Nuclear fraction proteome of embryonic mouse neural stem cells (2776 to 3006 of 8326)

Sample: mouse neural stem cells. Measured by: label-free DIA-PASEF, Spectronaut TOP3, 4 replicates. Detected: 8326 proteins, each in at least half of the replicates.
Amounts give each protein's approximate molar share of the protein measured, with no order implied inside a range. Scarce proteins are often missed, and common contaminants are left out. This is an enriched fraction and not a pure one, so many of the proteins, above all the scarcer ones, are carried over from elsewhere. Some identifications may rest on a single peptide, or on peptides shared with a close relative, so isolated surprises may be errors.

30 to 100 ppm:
  Alanine--tRNA ligase, mitochondrial (Aars2) [Q14CH7]
  Iron-sulfur clusters transporter ABCB7, mitochondrial (Abcb7) [Q61102]
  ATP-binding cassette sub-family E member 1 (Abce1) [P61222]
  Activator of basal transcription 1 (Abt1) [Q9QYL7]
  Long-chain specific acyl-CoA dehydrogenase, mitochondrial (Acadl) [P51174]
  Actin, alpha skeletal muscle (Acta1) [P68134]
  Actin-related protein 5 (Actr5) [Q80US4]
  Actin-related protein 8 (Actr8) [Q8R2S9]
  Protein argonaute-2 (Ago2) [Q8CJG0]
  Adenylate kinase 4, mitochondrial (Ak4) [Q9WUR9]
  Alpha-aminoadipic semialdehyde dehydrogenase (Aldh7a1) [Q9DBF1]
  Dolichyl pyrophosphate Glc1Man9GlcNAc2 alpha-1,3-glucosyltransferase (Alg8) [Q6P8H8]
  Alkaline phosphatase, tissue-nonspecific isozyme (Alpl) [P09242]
  AP-3 complex subunit delta-1 (Ap3d1) [O54774]
  AP-3 complex subunit sigma-1 (Ap3s1) [Q9DCR2]
  ATPase family AAA domain-containing protein 2 (Atad2) [Q8CDM1]
  Bifunctional purine biosynthesis protein ATIC (Atic) [Q9CWJ9]
  Atlastin-3 (Atl3) [Q91YH5]
  V-type proton ATPase catalytic subunit A (Atp6v1a) [P50516]
  2-oxoisovalerate dehydrogenase subunit alpha, mitochondrial (Bckdha) [P50136]
  BCL-6 corepressor (Bcor) [Q8CGN4]
  BRD4-interacting chromatin-remodeling complex-associated protein (Bicra) [F8VPZ9]
  Breast cancer type 1 susceptibility protein homolog (Brca1) [P48754]
  Bromodomain and PHD finger-containing protein 3 (Brpf3) [B2KF05]
  Adenylyl cyclase-associated protein 1 (Cap1) [P40124]
  3-oxoacyl-[acyl-carrier-protein] reductase (Cbr4) [Q91VT4]
  G2/mitotic-specific cyclin-B2 (Ccnb2) [P30276]
  Leukocyte surface antigen CD47 (Cd47) [Q61735]
  Sororin (Cdca5) [Q9CPY3]
  Cadherin-17 (Cdh17) [Q9R100]
  CDP-diacylglycerol--inositol 3-phosphatidyltransferase (Cdipt) [Q8VDP6]
  Protein CDV3 (Cdv3) [Q4VAA2]
  Cadherin EGF LAG seven-pass G-type receptor 2 (Celsr2) [Q9R0M0]
  Centromere protein L (Cenpl) [Q3U3S3]
  Centromere protein O (Cenpo) [Q8K015]
  Centrosomal protein 43 (Cep43) [Q66JX5]
  Centrosomal protein of 76 kDa (Cep76) [Q0VEJ0]
  Centrin-2 (Cetn2) [Q9R1K9]
  Charged multivesicular body protein 7 (Chmp7) [Q8R1T1]
  Putative lipid scramblase CLPTM1 (Clptm1) [Q8VBZ3]
  Protein CMSS1 (Cmss1) [Q9CZT6]
  Cap-specific mRNA (nucleoside-2'-O-)-methyltransferase 1 (Cmtr1) [Q9DBC3]
  CCR4-NOT transcription complex subunit 7 (Cnot7) [Q60809]
  Protein canopy homolog 4 (Cnpy4) [Q8BQ47]
  Aspartate--tRNA ligase, mitochondrial (Dars2) [Q8BIP0]
  Probable ATP-dependent RNA helicase DDX10 (Ddx10) [Q80Y44]
  ATP-dependent RNA helicase DDX3Y (Ddx3y) [Q62095]
  DENN domain-containing protein 5B (Dennd5b) [A2RSQ0]
  Mitochondrial import inner membrane translocase subunit TIM14 (Dnajc19) [Q9CQV7]
  Aspartyl aminopeptidase (Dnpep) [Q9Z2W0]
  Dedicator of cytokinesis protein 1 (Dock1) [Q8BUR4]
  Transcription factor E2F3 (E2f3) [O35261]
  Protein ECT2 (Ect2) [Q07139]
  Eukaryotic translation initiation factor 3 subunit M (Eif3m) [Q99JX4]
  Eukaryotic translation initiation factor 4E type 2 (Eif4e2) [Q8BMB3]
  Elongin-A (Eloa) [Q8CB77]
  ER membrane protein complex subunit 10 (Emc10) [Q3TAS6]
  ELKS/Rab6-interacting/CAST family member 1 (Erc1) [Q99MI1]
  Endoplasmic reticulum resident protein 44 (Erp44) [Q9D1Q6]
  Splicing factor ESS-2 homolog (Ess2) [O70279]
  Protein phosphatase EYA3 (Eya3) [P97480]
  Protein FAM110A (Fam110a) [Q8R184]
  Protein FAM32A (Fam32a) [Q9CR80]
  Squalene synthase (Fdft1) [P53798]
  FK506-binding protein 15 (Fkbp15) [Q6P9Q6]
  Fragile X messenger ribonucleoprotein 1 (Fmr1) [P35922]
  Large ribosomal subunit protein mL64 (Gadd45gip1) [Q9CR59]
  Cyclin-G-associated kinase (Gak) [Q99KY4]
  Neuromodulin (Gap43) [P06837]
  Glycine cleavage system H protein, mitochondrial (Gcsh) [Q91WK5]
  Guided entry of tail-anchored proteins factor 1 (Get1) [Q8K0D7]
  Dihydroxyacetone phosphate acyltransferase (Gnpat) [P98192]
  Golgin subfamily A member 4 (Golga4) [Q91VW5]
  Glypican-6 (Gpc6) [Q9R087]
  Growth factor receptor-bound protein 2 (Grb2) [Q60631]
  GrpE protein homolog 1, mitochondrial (Grpel1) [Q99LP6]
  Glutathione S-transferase Mu 2 (Gstm2) [P15626]
  General transcription factor II-I repeat domain-containing protein 1 (Gtf2ird1) [Q9JI57]
  Very-long-chain (3R)-3-hydroxyacyl-CoA dehydratase 2 (Hacd2) [Q9D3B1]
  HAUS augmin-like complex subunit 5 (Haus5) [Q9D786]
  Holocytochrome c-type synthase (Hccs) [P53702]
  Beta-hexosaminidase subunit alpha (Hexa) [P29416]
  Hepatocyte growth factor-regulated tyrosine kinase substrate (Hgs) [Q99LI8]
  SWI/SNF-related matrix-associated actin-dependent regulator of chromatin subfamily E member 1-related (Hmg20b) [Q9Z104]
  Protein Hook homolog 3 (Hook3) [Q8BUK6]
  Hsp70-binding protein 1 (Hspbp1) [Q99P31]
  Huntingtin (Htt) [P42859]
  IgE-binding protein (Iap) [P03975]
  U3 small nucleolar ribonucleoprotein protein IMP3 (Imp3) [Q921Y2]
  INO80 complex subunit C (Ino80c) [Q8BHA0]
  Phosphatidylinositide phosphatase SAC2 (Inpp5f) [Q8CDA1]
  Ras GTPase-activating-like protein IQGAP2 (Iqgap2) [Q3UQ44]
  Probable E3 ubiquitin-protein ligase IRF2BPL (Irf2bpl) [Q8K3X4]
  Integrin alpha-V (Itgav) [P43406]
  KAT8 regulatory NSL complex subunit 1 (Kansl1) [Q80TG1]
  KAT8 regulatory NSL complex subunit 3 (Kansl3) [A2RSY1]
  Lysine-specific demethylase 4B (Kdm4b) [Q91VY5]
  Kinesin-like protein KIF3B (Kif3b) [Q61771]
  Krueppel-like factor 13 (Klf13) [Q9JJZ6]
  Kelch-like protein 20 (Klhl20) [Q8VCK5]
  Protein KRI1 homolog (Kri1) [Q8VDQ9]
  La-related protein 4B (Larp4b) [Q6A0A2]
  Protein lin-9 homolog (Lin9) [Q8C735]
  Low-density lipoprotein receptor-related protein 4 (Lrp4) [Q8VI56]
  Microtubule-associated protein RP/EB family member 2 (Mapre2) [Q8R001]
  Mediator of RNA polymerase II transcription subunit 18 (Med18) [Q9CZ82]
  Mediator of RNA polymerase II transcription subunit 31 (Med31) [Q9CXU1]
  Homeobox protein Meis3 (Meis3) [P97368]
  Maternal embryonic leucine zipper kinase (Melk) [Q61846]
  Alpha-1,3-mannosyl-glycoprotein 2-beta-N-acetylglucosaminyltransferase (Mgat1) [P27808]
  Mesoderm induction early response protein 1 (Mier1) [Q5UAK0]
  CDK-activating kinase assembly factor MAT1 (Mnat1) [P51949]
  MAGUK p55 subfamily member 7 (Mpp7) [Q8BVD5]
  Large ribosomal subunit protein uL14m (Mrpl14) [Q9D1I6]
  Large ribosomal subunit protein uL2m (Mrpl2) [Q9D773]
  Large ribosomal subunit protein uL22m (Mrpl22) [Q8BU88]
  Large ribosomal subunit protein mL38 (Mrpl38) [Q8K2M0]
  Large ribosomal subunit protein mL40 (Mrpl40) [Q9Z2Q5]
  Large ribosomal subunit protein mL46 (Mrpl46) [Q9EQI8]
  Large ribosomal subunit protein mL65 (Mrps30) [Q9D0G0]
  Metaxin-1 (Mtx1) [P47802]
  NADH dehydrogenase [ubiquinone] 1 alpha subcomplex subunit 11 (Ndufa11) [Q9D8B4]
  NADH dehydrogenase [ubiquinone] 1 beta subcomplex subunit 7 (Ndufb7) [Q9CR61]
  NADH dehydrogenase [ubiquinone] iron-sulfur protein 5 (Ndufs5) [Q99LY9]
  Nectin-1 (Nectin1) [Q9JKF6]
  Nuclear envelope integral membrane protein 1 (Nemp1) [Q6ZQE4]
  Nucleolus and neural progenitor protein (Nepro) [Q8R2U2]
  NFATC2-interacting protein (Nfatc2ip) [O09130]
  Nuclear factor 1 C-type (Nfic) [P70255]
  Protein NipSnap homolog 2 (Nipsnap2) [O55126]
  NF-kappa-B-activating protein (Nkap) [Q9D0F4]
  Nicotinamide/nicotinic acid mononucleotide adenylyltransferase 1 (Nmnat1) [Q9EPA7]
  Neuronatin (Nnat) [Q61979]
  Nucleolar MIF4G domain-containing protein 1 (Nom1) [Q3UFM5]
  Neuroplastin (Nptn) [P97300]
  Neuropilin-1 (Nrp1) [P97333]
  28S rRNA (cytosine-C(5))-methyltransferase (Nsun5) [Q8K4F6]
  Oligosaccharyltransferase complex subunit OSTC (Ostc) [Q78XF5]
  Poly(A) polymerase gamma (Papolg) [Q6PCL9]
  Protocadherin-19 (Pcdh19) [Q80TF3]
  Protocadherin gamma-A4 (Pcdhga4) [Q91XY4]
  Polycomb group RING finger protein 3 (PcgF3) [Q8BTQ0]
  Programmed cell death protein 5 (Pdcd5) [P56812]
  Phosphatidylethanolamine-binding protein 1 (Pebp1) [P70296]
  Pleckstrin homology-like domain family B member 2 (Phldb2) [Q8K1N2]
  Phosphatidylinositol 4-kinase alpha (Pi4ka) [E9Q3L2]
  Plexin-A2 (Plxna2) [P70207]
  Protein O-glucosyltransferase 2 (Poglut2) [Q9JHP7]
  DNA-directed RNA polymerase II subunit RPB11 (Polr2j) [O08740]
  Ribonuclease P protein subunit p29 (Pop4) [Q9CR08]
  Protein phosphatase 1G (Ppm1g) [Q61074]
  Protein phosphatase 1 regulatory subunit 12C (Ppp1r12c) [Q3UMT1]
  Serine/threonine-protein phosphatase 2A catalytic subunit beta isoform (Ppp2cb) [P62715]
  DNA-dependent protein kinase catalytic subunit (Prkdc) [P97313]
  Ribose-phosphate pyrophosphokinase 1 (Prps1) [Q9D7G0]
  Receptor-type tyrosine-protein phosphatase zeta (Ptprz1) [B9EKR1]
  Uncharacterized protein C11orf98 homolog (Q9D937)
  Ras-related protein Rab-23 (Rab23) [P35288]
  RalA-binding protein 1 (Ralbp1) [Q62172]
  Ras-interacting protein 1 (Rasip1) [Q3U0S6]
  ATP-dependent DNA helicase Q1 (Recql) [Q9Z129]
  Rho-related GTP-binding protein RhoG (Rhog) [P84096]
  RNA-binding region-containing protein 3 (Rnpc3) [Q3UZ01]
  Ribosomal RNA-processing protein 8 (Rrp8) [Q9DB85]
  Serine/Arginine-related protein 53 (Rsrc1) [Q9DBU6]
  Replication termination factor 2 (Rtf2) [Q99K95]
  Protein RUFY3 (Rufy3) [Q9D394]
  Suppressor APC domain-containing protein 2 (Sapcd2) [Q9D818]
  Serine/threonine-protein kinase SBK1 (Sbk1) [Q8QZX0]
  Secretory carrier-associated membrane protein 3 (Scamp3) [O35609]
  Syndecan-1 (Sdc1) [P18828]
  Protein sel-1 homolog 1 (Sel1l) [Q9Z2G6]
  Thioredoxin reductase-like selenoprotein T (Selenot) [P62342]
  Splicing factor 3B subunit 5 (Sf3b5) [Q923D4]
  SH2B adapter protein 1 (Sh2b1) [Q91ZM2]
  SH3 domain-binding protein 4 (Sh3bp4) [Q921I6]
  SIN3-HDAC complex-associated factor (Sinhcaf) [Q8C8M1]
  Excitatory amino acid transporter 1 (Slc1a3) [P56564]
  Mitochondrial adenyl nucleotide antiporter SLC25A24 (Slc25a24) [Q8BMD8]
  Equilibrative nucleoside transporter 1 (Slc29a1) [Q9JIM1]
  SWI/SNF-related matrix-associated actin-dependent regulator of chromatin subfamily D member 2 (Smarcd2) [Q99JR8]
  Serine/threonine-protein kinase SMG1 (Smg1) [Q8BKX6]
  Sphingomyelin phosphodiesterase 2 (Smpd2) [O70572]
  Sortilin-related receptor (Sorl1) [O88307]
  Transcription factor SOX-9 (Sox9) [Q04887]
  Spermidine synthase (Srm) [Q64674]
  SRSF protein kinase 2 (Srpk2) [O54781]
  Double-stranded RNA-binding protein Staufen homolog 1 (Stau1) [Q9Z108]
  Serine/threonine-protein kinase 24 (Stk24) [Q99KH8]
  Striatin-3 (Strn3) [Q9ERG2]
  Syntaxin-8 (Stx8) [O88983]
  Transforming growth factor beta regulator 1 (Tbrg1) [Q3UB74]
  FAST kinase domain-containing protein 4 (Tbrg4) [Q91YM4]
  Telomeric repeat-binding factor 1 (Terf1) [P70371]
  TGF-beta receptor type-1 (Tgfbr1) [Q64729]
  Mitochondrial import inner membrane translocase subunit Tim23 (Timm23) [Q9WTQ8]
  Mitochondrial import inner membrane translocase subunit TIM44 (Timm44) [O35857]
  Transmembrane protein 237 (Tmem237) [Q3V0J1]
  Sigma intracellular receptor 2 (Tmem97) [Q8VD00]
  182 kDa tankyrase-1-binding protein (Tnks1bp1) [P58871]
  Zinc finger protein RFP (Trim27) [Q62158]
  E3 ubiquitin-protein ligase TRIM35 (Trim35) [Q8C006]
  TRIO and F-actin-binding protein (Triobp) [Q99KW3]
  Multifunctional methyltransferase subunit TRM112-like protein (Trmt112) [Q9DCG9]
  tRNA-splicing endonuclease subunit Sen34 (Tsen34) [Q8BMZ5]
  Gamma-tubulin complex component 3 (Tubgcp3) [P58854]
  Thioredoxin-like protein 1 (Txnl1) [Q8CDN6]
  Uveal autoantigen with coiled-coil domains and ankyrin repeats (Uaca) [Q8CGB3]
  Ubiquitin-associated domain-containing protein 2 (Ubac2) [Q8R1K1]
  Ubinuclein-1 (Ubn1) [Q4G0F8]
  UBX domain-containing protein 7 (Ubxn7) [Q6P5G6]
  Ubiquinol-cytochrome c reductase complex assembly factor 1 (Uqcc1) [Q9CWU6]
  Upstream stimulatory factor 2 (Usf2) [Q64705]
  General vesicular transport factor p115 (Uso1) [Q9Z1Z0]
  Probable U3 small nucleolar RNA-associated protein 11 (Utp11) [Q9CZJ1]
  rRNA-processing protein UTP23 homolog (Utp23) [Q9CX11]
  Protein UXT (Uxt) [Q9WTZ0]
  Vasodilator-stimulated phosphoprotein (Vasp) [P70460]
  Vacuolar protein sorting-associated protein 26B (Vps26b) [Q8C0E2]
  Vacuolar protein sorting-associated protein 45 (Vps45) [P97390]
  PAT complex subunit Asterix (Wdr83os) [Q6ZWX0]
  WD repeat-containing protein 90 (Wdr90) [Q6ZPG2]
  Wee1-like protein kinase (Wee1) [P47810]
  Tyrosine--tRNA ligase, mitochondrial (Yars2) [Q8BYL4]
  Splicing factor YJU2 (Yju2) [Q9D6J3]
  Zinc finger CCHC-type and RNA-binding motif-containing protein 1 (Zcrb1) [Q9CZ96]
  Zinc finger protein 646 (Zfp646) [Q6NV66]
  CAAX prenyl protease 1 homolog (Zmpste24) [Q80W54]
  Zinc finger protein 280D (Znf280d) [Q68FE8]
  Zinc finger protein 423 (Znf423) [Q80TS5]
  Zinc finger protein 593 (Znf593) [Q9DB42]